# Spermidine/putrescine-binding periplasmic protein (potD), Escherichia coli [P0AFK9]

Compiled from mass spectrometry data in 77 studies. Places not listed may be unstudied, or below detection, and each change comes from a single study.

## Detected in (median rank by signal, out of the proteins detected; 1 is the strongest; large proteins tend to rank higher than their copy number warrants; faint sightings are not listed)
• cultured cells (Escherichia coli with Escherichia virus T7) — rank 310 of 2700 (1 study)
• cultured cells (Escherichia coli with Escherichia phage hildybeyeler) — rank 300 of 2400 (1 study)
• biofilm — rank 310 of 2100 (2 studies, 240 to 380)
• cultured cells — rank 360 of 1600 (68 studies, middle half 280 to 470)
• adhered cells — rank 500 of 1000 (1 study)
• cultured cells (Escherichia coli with Piromyces finnis) — rank 720 of 1600 (1 study)
• SNU-C5 cells (Homo sapiens with Escherichia coli) — rank 4500 of 9100 (1 study)

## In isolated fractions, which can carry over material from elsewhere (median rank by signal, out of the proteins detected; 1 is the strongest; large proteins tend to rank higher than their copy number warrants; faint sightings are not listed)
• cultured cells, extracellular vesicles — rank 140 of 660 (2 studies, 97 to 190)
• cultured cells, 20S particles — rank 190 of 1100 (1 study)
• culture medium (Escherichia phage lambda with Escherichia coli) — rank 290 of 1500 (1 study)
• cultured cells, 30S ribosomal particles — rank 240 of 1000 (1 study)
• cultured cells, insoluble fraction — rank 360 of 2000 (2 studies, 170 to 560)
• cultured cells, protein aggregates — rank 440 of 2400 (1 study)
• cultured cells, soluble fraction — rank 460 of 2100 (1 study)

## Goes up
• Escherichia coli K-12 MG1655 cells | L31 deletion vs wild type | 2.4× (n=3)
• Escherichia coli K-12 cells | valine added vs no addition, editing-deficient IleRS with clpB deletion | 1.5× (n=4)
• Escherichia coli K-12 cells | norvaline added vs no addition, editing-deficient IleRS with clpB deletion | 1.7× (n=4)
• Escherichia coli K-12 cells | norvaline added vs no addition, editing-deficient IleRS | 1.7× (n=4)
• Escherichia coli ATCC 25922 grown to early stationary phase in Mueller-Hinton broth | nitroxoline-resistant mutant M7 vs wild type | 1.6× (n=4)
• Escherichia coli BW25113 cells grown anaerobically in LB with nitrate | tusA deletion vs wild type | 1.7× (n=3)
• Escherichia coli BW25113 cells grown anaerobically in LB with nitrate | mnmA deletion vs wild type | 1.7× (n=3)
• Escherichia coli K-12 MG1655 cultures in minimal medium | 0.95 mM glyphosate from start (chronic) vs vehicle control | 1.5× (n=3)
• engineered formatotrophic Escherichia coli K4 strains | K4M* strain vs K4e parental strain | 1.8× (n=3)
• engineered formatotrophic Escherichia coli K4 strains | evolved K4Me2 vs K4e parental strain | 1.9× (n=3)
• human SNU-C5 colorectal cancer cells | EPEC-1 TirAA infection (2 h) vs uninfected | 170× (n=2)

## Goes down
• Escherichia coli W3110 Δrha cells carrying a rhamnose-inducible expression vector, grown in LB | periplasmic hGH production (DsbA signal peptide) vs empty vector | quantified only in empty vector (n=3)
• Escherichia coli W3110 Δrha cells carrying a rhamnose-inducible expression vector, grown in LB | periplasmic hGH production (OmpA signal peptide) vs empty vector | 7.2× (n=3)
• Escherichia coli W3110 Δrha cells carrying a rhamnose-inducible expression vector, grown in LB | periplasmic hGH production (PhoA signal peptide) vs empty vector | 3.5× (n=3)
• Escherichia coli MG1655 cultures grown to mid-log phase | rpoB H526Y mutant vs wild type | 1.6× (n=3)
• OOPS interphase (protein-RNA adducts) from UV-cross-linked Escherichia coli K-12 DH5α cells grown in M9LB medium | early stationary phase vs exponential phase | 1.5× (n=3)
• Escherichia coli ATCC 25922 grown to early stationary phase in Mueller-Hinton broth | nitroxoline-resistant mutant M10 vs wild type | 1.7× (n=4)

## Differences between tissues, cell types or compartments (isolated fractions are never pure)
• Escherichia coli cultured cells | outer membrane vesicles vs parent whole bacteria | 3.2× higher (n=3)